# PSD95 BioID proximity proteome of cultured mouse cortical neurons versus a luciferase-BioID control

PSD95 (Dlg4) is a scaffold of the excitatory postsynaptic density that clusters NMDA and AMPA receptors and their signalling partners. Cultured mouse cortical neurons expressed PSD95 fused to a promiscuous biotin ligase, which tags proteins within a few nanometres. The tagged proteins were isolated with streptavidin and quantified by TMT mass spectrometry against neurons expressing a luciferase-biotin ligase fusion.

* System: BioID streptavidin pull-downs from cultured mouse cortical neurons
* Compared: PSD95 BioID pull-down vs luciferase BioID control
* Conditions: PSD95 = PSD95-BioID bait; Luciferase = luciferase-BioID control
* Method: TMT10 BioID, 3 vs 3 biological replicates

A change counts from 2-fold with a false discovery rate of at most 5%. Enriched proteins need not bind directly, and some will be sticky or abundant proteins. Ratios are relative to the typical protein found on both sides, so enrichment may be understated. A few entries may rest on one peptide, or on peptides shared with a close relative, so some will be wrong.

Of 1064 proteins compared, 41 were enriched.

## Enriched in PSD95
Protein shisa-9 (Shisa9): 4.1×, 3/3 agree; Glutamate receptor ionotropic, NMDA 1 (Grin1): 3.6×, 3/3 agree; Protein ELFN1 (Elfn1): 3.5×, 3/3 agree; Disks large homolog 4 (Dlg4): 3.4×, 3/3 agree; Vang-like protein 2 (Vangl2): 3.3×, 3/3 agree; Leucine-rich repeat-containing protein 7 (Lrrc7): 3.1×, 3/3 agree; Glutamate receptor 1 (Gria1): 3.1×, 3/3 agree; Cytohesin-2 (Cyth2): 3.1×, 3/3 agree.
Glutamate receptor ionotropic, NMDA 2B (Grin2b): 3.1×, 3/3 agree; Ras/Rap GTPase-activating protein SynGAP (Syngap1): 2.9×, 3/3 agree; SH3 domain-containing kinase-binding protein 1 (Sh3kbp1): 2.9×, 3/3 agree; Brain-enriched guanylate kinase-associated protein (Begain): 2.9×, 3/3 agree; Connector enhancer of kinase suppressor of ras 2 (Cnksr2): 2.8×, 3/3 agree; Phospholipid phosphatase-related protein type 4 (Plppr4): 2.8×, 3/3 agree; Adhesion G protein-coupled receptor B1 (Adgrb1): 2.8×, 3/3 agree; Glutamate receptor ionotropic, NMDA 2A (Grin2a): 2.8×, 3/3 agree.
Protein shisa-7 (Shisa7): 2.7×, 3/3 agree; Phospholipid phosphatase-related protein type 2 (Plppr2): 2.6×, 3/3 agree; Disks large-associated protein 2 (Dlgap2): 2.6×, 3/3 agree; Disks large-associated protein 3 (Dlgap3): 2.6×, 3/3 agree; Disks large homolog 3 (Dlg3): 2.5×, 3/3 agree; SH3 and multiple ankyrin repeat domains protein 3 (Shank3): 2.5×, 3/3 agree; FERM and PDZ domain-containing protein 4 (Frmpd4): 2.5×, 3/3 agree; Voltage-dependent calcium channel gamma-8 subunit (Cacng8): 2.5×, 3/3 agree.
Adhesion G protein-coupled receptor B3 (Adgrb3): 2.5×, 3/3 agree; SH3 and multiple ankyrin repeat domains protein 1 (Shank1): 2.4×, 3/3 agree; Cyclin-dependent kinase-like 5 (Cdkl5): 2.4×, 3/3 agree; Voltage-dependent calcium channel gamma-2 subunit (Cacng2): 2.4×, 3/3 agree; Leucine-rich repeat-containing protein 4B (Lrrc4b): 2.4×, 3/3 agree; Homer protein homolog 1 (Homer1): 2.3×, 3/3 agree; SLIT and NTRK-like protein 5 (Slitrk5): 2.3×, 3/3 agree; Protein phosphatase 1 regulatory subunit 29 (Elfn2): 2.3×, 3/3 agree.
Disks large-associated protein 1 (Dlgap1): 2.3×, 3/3 agree; IQ motif and SEC7 domain-containing protein 2 (Iqsec2): 2.3×, 3/3 agree; Gamma-aminobutyric acid receptor subunit alpha-1 (Gabra1): 2.2×, 3/3 agree; BAR/IMD domain-containing adapter protein 2 (Baiap2): 2.2×, 3/3 agree; Gamma-aminobutyric acid receptor subunit beta-3 (Gabrb3): 2.1×, 3/3 agree; Erbin (Erbin): 2.1×, 3/3 agree; Citron Rho-interacting kinase (Cit): 2.1×, 3/3 agree; IQ motif and SEC7 domain-containing protein 1 (Iqsec1): 2.1×, 3/3 agree.
Disks large homolog 1 (Dlg1): 2×, 3/3 agree.

The enriched proteins include glutamate receptors (Grin1, Grin2a, Grin2b, Gria1) and proteins reported as AMPA receptor auxiliary subunits (Shisa9, Shisa7, Cacng2, Cacng8). Scaffolds such as the Dlgap and Shank proteins and Lrrc7 are also enriched, along with the synaptic Ras/Rap regulator SynGAP. Synaptic adhesion molecules including Elfn1, Lrrc4b and the adhesion GPCRs Adgrb1 and Adgrb3 add to the picture of a postsynaptic neighbourhood.